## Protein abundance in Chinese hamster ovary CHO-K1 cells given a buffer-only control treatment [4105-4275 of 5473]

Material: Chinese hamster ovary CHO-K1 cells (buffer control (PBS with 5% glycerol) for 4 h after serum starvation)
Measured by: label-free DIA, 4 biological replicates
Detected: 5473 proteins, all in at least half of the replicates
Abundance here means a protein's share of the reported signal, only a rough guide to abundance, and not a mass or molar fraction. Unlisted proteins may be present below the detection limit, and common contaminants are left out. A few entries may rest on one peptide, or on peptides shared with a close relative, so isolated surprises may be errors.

| Gene | Accession | Protein | Abundance (ppm) | Seen in |
| --- | --- | --- | --- | --- |
| Isca2 | G3I937 | Iron-sulfur cluster assembly 2 homolog, mitochondrial | 15 | 4/4 |
| Men1 | G3I6F7 | Menin | 15 | 4/4 |
| Ppp1r11 | G3HVU9 | E3 ubiquitin-protein ligase PPP1R11 | 15 | 4/4 |
| I79_004702 | G3H387 | Apoptosis-stimulating of p53 protein 1 | 15 | 4/4 |
| I79_012152 | G3HN22 | Galactose-1-phosphate uridylyltransferase | 15 | 4/4 |
| I79_012001 | G3HMN2 | Uncharacterized protein C3orf26-like | 15 | 4/4 |
| I79_024197 | G3IK05 | Lactadherin | 15 | 4/4 |
| I79_013978 | G3HSX9 | HAUS augmin-like complex subunit 7 | 15 | 4/4 |
| Erlec1 | G3HFL2 | Endoplasmic reticulum lectin | 15 | 4/4 |
| Naglu | G3HLX3 | Alpha-N-acetylglucosaminidase | 15 | 4/4 |
| Ptgr2 | G3HNH4 | Prostaglandin reductase 2 | 15 | 4/4 |
| I79_001384 | G3GUM0 | Tapasin-related protein | 15 | 4/4 |
| I79_007612 | G3HB00 | non-specific serine/threonine protein kinase | 15 | 4/4 |
| I79_018797 | G3I5P4 | Acyl-CoA:lysophosphatidylglycerol acyltransferase 1 | 15 | 4/4 |
| I79_017632 | G3I2J6 | GTP-binding protein 1 | 15 | 4/4 |
| I79_016037 | G3HYB3 | Rab11 family-interacting protein 5 | 15 | 4/4 |
| I79_005858 | G3H6A4 | Dedicator of cytokinesis protein 7 | 15 | 4/4 |
| I79_005155 | G3H4F4 | Vesicle transport protein USE1 | 15 | 4/4 |
| I79_009587 | G3HG68 | Proline-rich protein PRCC | 15 | 4/4 |
| I79_002406 | G3GXB6 | Regulatory protein SIR2 homolog 7 | 15 | 4/4 |
| I79_022381 | G3IF65 | Ankyrin-2 | 15 | 4/4 |
| I79_007757 | G3HBC9 | U3 small nucleolar RNA-associated protein 18-like | 15 | 4/4 |
| I79_001295 | G3GUD9 | Putative lysosomal cobalamin transporter | 15 | 4/4 |
| I79_008333 | G3HCW5 | Protein Hook-like 2 | 15 | 4/4 |
| Fastkd2 | G3HDK4 | FAST kinase domain-containing protein 2 | 15 | 4/4 |
| Adarb1 | G3H8Z3 | Adenosine deaminase, RNA-specific, B1 | 15 | 4/4 |
| Eif4enif1 | G3I1Z5 | Eukaryotic translation initiation factor 4E nuclear import factor 1 | 15 | 4/4 |
| I79_011177 | G3HKF7 | DnaJ-like subfamily C member 21 | 15 | 4/4 |
| I79_016946 | G3I0Q7 | Myosin-VI | 15 | 4/4 |
| Lamb2 | G3IB69 | Laminin subunit beta-2 | 15 | 4/4 |
| I79_025297 | G3IMZ0 | Very low-density lipoprotein receptor | 15 | 4/4 |
| Bphl | G3IEG5 | Biphenyl hydrolase like | 15 | 4/4 |
| Mblac2 | G3HL72 | Metallo-beta-lactamase domain containing 2 | 15 | 4/4 |
| Mrpl10 | G3H5U7 | Large ribosomal subunit protein uL10m | 15 | 4/4 |
| I79_009100 | G3HEV3 | Latent-transforming growth factor beta-binding protein 1 | 14 | 4/4 |
| Drosha | G3HCB2 | ribonuclease III | 14 | 4/4 |
| I79_001339 | G3GUH7 | PHD finger protein 2 | 14 | 4/4 |
| I79_001837 | G3GVT9 | GPI-anchor transamidase | 14 | 4/4 |
| I79_011608 | G3HLL8 | Kinesin-like protein | 14 | 4/4 |
| Nubp2 | G3HBP1 | Cytosolic Fe-S cluster assembly factor NUBP2 | 14 | 4/4 |
| I79_020497 | G3IA80 | Ubiquitin conjugation factor E4 | 14 | 4/4 |
| Faah | G3GYM8 | fatty acid amide hydrolase | 14 | 4/4 |
| I79_006821 | G3H8W0 | palmitoyl-CoA hydrolase | 14 | 4/4 |
| I79_017791 | G3I2Z3 | A-kinase anchor protein 9 | 14 | 4/4 |
| I79_017435 | G3I213 | MORC family CW-type zinc finger protein 2A | 14 | 4/4 |
| I79_011140 | G3HKC0 | non-specific serine/threonine protein kinase | 14 | 4/4 |
| I79_005389 | G3H520 | Ubiquitin carboxyl-terminal hydrolase | 14 | 4/4 |
| I79_000048 | G3GRA5 | Sphingolipid delta(4)-desaturase DES1 | 14 | 4/4 |
| Clcn7 | G3HBX6 | Chloride channel protein | 14 | 4/4 |
| I79_018682 | G3I5D7 | Remodeling and spacing factor 1 | 14 | 4/4 |
| Tmem9 | G3H3J6 | Transmembrane protein 9 | 14 | 4/4 |
| Nfyc | G3HCN0 | Nuclear transcription factor Y subunit gamma | 14 | 4/4 |
| I79_024535 | G3IKY0 | Protein FAM127C | 14 | 4/4 |
| I79_009959 | G3HH62 | Intraflagellar transport protein 74-like | 14 | 4/4 |
| I79_016892 | G3I0K4 | UPF0462 protein C4orf33-like | 14 | 4/4 |
| I79_000195 | G3GRQ2 | Transcription factor 25 | 14 | 4/4 |
| Acp5 | G3H691 | Tartrate-resistant acid phosphatase type 5 | 14 | 4/4 |
| I79_024385 | G3IKI2 | Non-structural maintenance of chromosomes element 1 homolog | 14 | 4/4 |
| I79_015176 | G3HW28 | Unconventional myosin-Ia | 14 | 4/4 |
| I79_002416 | G3GXC6 | Centromere protein X | 14 | 4/4 |
| Brap | G3H291 | BRCA1-associated protein | 14 | 4/4 |
| I79_002208 | G3GWS7 | A-kinase anchor protein 8-like | 14 | 4/4 |
| I79_003818 | G3H0Z8 | RNA polymerase II-associated protein 1 | 14 | 4/4 |
| I79_007295 | G3HA53 | AP-1 complex subunit sigma-1A | 14 | 4/4 |
| Tfcp2 | G3IHH3 | Alpha-globin transcription factor CP2 | 14 | 4/4 |
| I79_016114 | G3HYI1 | Isochorismatase domain-containing protein 2A, mitochondrial | 14 | 4/4 |
| Rcor3 | G3H2L6 | REST corepressor 3 | 14 | 4/4 |
| Pcbp3 | G3H8Y6 | Poly(rC)-binding protein 3 | 14 | 4/4 |
| Fibp | G3I2G3 | Acidic fibroblast growth factor intracellular-binding protein | 14 | 4/4 |
| Preb | G3GXS8 | Prolactin regulatory element-binding protein | 14 | 4/4 |
| Med17 | G3HSP6 | Mediator of RNA polymerase II transcription subunit 17 | 14 | 4/4 |
| I79_025098 | G3IMF9 | Solute carrier family 12 member 7 | 14 | 4/4 |
| I79_014078 | G3HT60 | Niemann-Pick C1 protein | 14 | 4/4 |
| I79_009996 | G3HH98 | Motile sperm domain-containing protein 2 | 14 | 4/4 |
| Nit1 | G3HU11 | Deaminated glutathione amidase isoform X5 | 14 | 4/4 |
| I79_003298 | G3GZL3 | RING-type E3 ubiquitin transferase | 14 | 4/4 |
| I79_016067 | G3HYE2 | Protein diaphanous-like 1 | 14 | 4/4 |
| I79_000592 | G3GSH8 | Peripheral plasma membrane protein CASK | 14 | 4/4 |
| I79_001043 | G3GTQ6 | Galectin | 14 | 4/4 |
| I79_009345 | G3HFI7 | Neuroblastoma-amplified sequence | 14 | 4/4 |
| I79_016215 | G3HYS4 | DNA repair protein RAD51 homolog | 14 | 4/4 |
| I79_003942 | G3H1B7 | Protein PRRC1 | 14 | 4/4 |
| Ppox | G3HU16 | Protoporphyrinogen oxidase | 14 | 4/4 |
| Tmem129 | G3HK79 | E3 ubiquitin-protein ligase TM129 isoform X1 | 14 | 4/4 |
| Cers6 | G3GU80 | Ceramide synthase 6 | 14 | 4/4 |
| I79_004687 | G3H374 | Tumor necrosis factor, alpha-induced protein 2 | 14 | 4/4 |
| Slc29a2 | G3I2H4 | Equilibrative nucleoside transporter 2 | 14 | 4/4 |
| I79_009560 | G3HG41 | Selenoprotein T | 14 | 4/4 |
| LOC100752553 | G3IAP8 | Dehydrogenase/reductase 7 | 14 | 4/4 |
| I79_015311 | G3HWF4 | ATP-binding cassette sub-family B member 6, mitochondrial | 14 | 4/4 |
| I79_024439 | G3IKN6 | Poly(A) polymerase alpha | 14 | 4/4 |
| I79_000816 | G3GT42 | GC-rich sequence DNA-binding factor-like | 14 | 4/4 |
| I79_003686 | G3H0M3 | Integrator complex subunit 6 | 14 | 4/4 |
| I79_006898 | G3H936 | Uncharacterized protein KIAA1522 | 14 | 4/4 |
| ATAT1 | G3HQQ5 | Alpha-tubulin N-acetyltransferase 1 | 14 | 4/4 |
| I79_000883 | G3GTA7 | Ras-specific guanine nucleotide-releasing factor 1 | 14 | 4/4 |
| Fam107b | G3GVR4 | Family with sequence similarity 107 member B | 14 | 4/4 |
| H671_xg20761 | G3IBL0 | Protein FAM50A | 14 | 4/4 |
| Arfip2 | G3IDF4 | ADP-ribosylation factor interacting protein 2 | 14 | 4/4 |
| I79_012859 | G3HPY0 | Zinc finger protein RFP | 14 | 4/4 |
| I79_019354 | G3I769 | Carboxylic ester hydrolase | 14 | 4/4 |
| Nr2c1 | G3HBK3 | Nuclear receptor subfamily 2 group C member 1 | 14 | 4/4 |
| Tmf1 | G3GS63 | TATA element modulatory factor | 14 | 4/4 |
| I79_012603 | G3HP95 | Receptor-interacting serine/threonine-protein kinase 2 | 14 | 4/4 |
| I79_001681 | G3GVE4 | Guanine nucleotide-binding protein subunit alpha-12 | 14 | 4/4 |
| Naxd | G3I1T8 | ATP-dependent (S)-NAD(P)H-hydrate dehydratase | 14 | 4/4 |
| I79_004319 | G3H2B1 | Interleukin-13 | 14 | 4/4 |
| I79_007357 | G3HAB1 | NAD-dependent deacetylase sirtuin-1 | 14 | 4/4 |
| I79_011099 | G3HK81 | Histone RNA hairpin-binding protein | 14 | 4/4 |
| Erbb2 | G3H5Y0 | Receptor protein-tyrosine kinase | 14 | 4/4 |
| Ebp | G3HNE2 | 3-beta-hydroxysteroid-Delta(8), Delta(7)-isomerase | 14 | 4/4 |
| I79_007621 | G3HB08 | PQ-loop repeat-containing protein 3 | 14 | 4/4 |
| Akap11 | G3HGS9 | A-kinase anchor protein 11 | 14 | 4/4 |
| I79_002348 | G3GX36 | Fanconi anemia group D2 protein-like | 14 | 4/4 |
| I79_009869 | G3HGX4 | Death-inducer obliterator 1 | 14 | 4/4 |
| Abhd2 | G3IAQ4 | Abhydrolase domain containing 2 | 14 | 4/4 |
| I79_008558 | G3HDF4 | ENV1 protein | 14 | 4/4 |
| I79_023268 | G3IHH8 | Disintegrin and metalloproteinase domain-containing protein 17 | 14 | 4/4 |
| Timm17a | G3H3I0 | Mitochondrial import inner membrane translocase subunit TIM17 | 14 | 4/4 |
| I79_005078 | G3H478 | Armadillo repeat-containing protein 6 | 14 | 4/4 |
| Scrn3 | G3IJH6 | Secernin-3 | 14 | 4/4 |
| I79_016775 | G3I098 | Protein WWC3 | 14 | 4/4 |
| I79_006980 | G3H9B3 | Centrosomal protein of 55 kDa | 14 | 4/4 |
| I79_012405 | G3HNR2 | Uncharacterized aarF domain-containing protein kinase 4 | 14 | 4/4 |
| I79_021494 | G3ICU3 | Autophagy-related protein 16-1 | 14 | 4/4 |
| I79_018963 | G3I651 | RNA methyltransferase | 14 | 4/4 |
| I79_007741 | G3HBB6 | 1-acyl-sn-glycerol-3-phosphate acyltransferase epsilon | 14 | 4/4 |
| I79_004221 | G3H220 | Cyclin-L1 | 14 | 4/4 |
| I79_003248 | G3GZI6 | Calcium-transporting ATPase | 14 | 4/4 |
| Qrich1 | G3IB72 | Glutamine-rich 1 | 14 | 4/4 |
| I79_022876 | G3IGG3 | ADP-ribosylation factor-binding protein GGA2 | 14 | 4/4 |
| I79_022487 | G3IFG5 | Formin-like protein 3 | 14 | 4/4 |
| LOC100763181 | G3H3T6 | SAM and SH3 domain containing 1 | 14 | 4/4 |
| I79_012432 | G3HNT8 | Constitutive coactivator of peroxisome proliferator-activated receptor gamma | 14 | 4/4 |
| Zdhhc5 | G3HRH7 | Palmitoyltransferase | 13 | 4/4 |
| I79_020617 | G3IAJ4 | Charged multivesicular body protein 5 | 13 | 4/4 |
| I79_008643 | G3HDQ7 | EH domain-binding protein 1 | 13 | 4/4 |
| I79_010000 | G3HHA2 | DNA-directed RNA polymerase subunit | 13 | 4/4 |
| I79_007908 | G3HBV7 | Lipase maturation factor 1 | 13 | 4/4 |
| I79_012483 | G3HNY2 | P-type Cu(+) transporter | 13 | 4/4 |
| Atox1 | G3H585 | Copper transport protein ATOX1 | 13 | 4/4 |
| I79_004658 | G3H349 | Serine/threonine-protein phosphatase 2A 56 kDa regulatory subunit gamma isoform | 13 | 4/4 |
| I79_012803 | G3HPT2 | RNA-binding protein 42 | 13 | 4/4 |
| Retreg3 | G3HLX9 | Protein FAM134C | 13 | 4/4 |
| I79_004463 | G3H2P5 | CCR4-NOT transcription complex subunit 10 | 13 | 4/4 |
| I79_014843 | G3HV66 | Replication stress response regulator SDE2 | 13 | 4/4 |
| I79_007003 | G3H9D5 | Gametogenetin-binding protein 2 | 13 | 4/4 |
| I79_003021 | G3GYX3 | T-complex protein 11-like protein 1 | 13 | 4/4 |
| I79_001971 | G3GW55 | NHS-like protein 1 | 13 | 4/4 |
| I79_005318 | G3H4V4 | non-specific serine/threonine protein kinase | 13 | 4/4 |
| Otud7b | G3H2U8 | ubiquitinyl hydrolase 1 | 13 | 4/4 |
| Dcaf5 | G3H1P5 | DDB1- and CUL4-associated factor 5 isoform X1 | 13 | 4/4 |
| I79_016983 | G3I0U2 | Carboxypeptidase B | 13 | 4/4 |
| I79_006938 | G3H972 | 1-acylglycerol-3-phosphate O-acyltransferase ABHD5 | 13 | 4/4 |
| I79_001944 | G3GW33 | Transmembrane protein 168 | 13 | 4/4 |
| I79_007680 | G3HB60 | SWI/SNF-related matrix-associated actin-dependent regulator of chromatin subfamily D member 3 | 13 | 4/4 |
| Pacc1 | G3I9A4 | Proton-activated chloride channel | 13 | 4/4 |
| I79_017613 | G3I2I2 | DNA-dependent protein kinase catalytic subunit | 13 | 4/4 |
| Mrpl20 | G3I429 | 39S ribosomal protein L20, mitochondrial | 13 | 4/4 |
| Cd109 | G3HH37 | CD109 antigen | 13 | 4/4 |
| I79_003604 | G3H0E9 | protein-tyrosine-phosphatase | 13 | 4/4 |
| H671_1g2481 | G3HBC0 | Microcephalin | 13 | 3/4 |
| I79_018941 | G3I630 | Obscurin-like protein 1 | 13 | 4/4 |
| I79_009610 | G3HG89 | Nonsense-mediated mRNA decay factor | 13 | 4/4 |
| Asl | G3IDU6 | Argininosuccinate lyase | 13 | 4/4 |
| I79_002774 | G3GYA1 | Segment polarity protein dishevelled-like DVL-2 | 13 | 4/4 |
| I79_001474 | G3GUV1 | DCN1-like protein | 13 | 4/4 |
| I79_011329 | G3HKU7 | Transmembrane and coiled-coil domain-containing protein 7 | 13 | 4/4 |
| Tmem186 | G3GVN1 | Transmembrane protein 186 | 13 | 4/4 |
| Timmdc1 | G3I1J8 | Complex I assembly factor TIMMDC1, mitochondrial | 13 | 4/4 |
| I79_011346 | G3HKW4 | Solute carrier family 12 member 4 | 13 | 4/4 |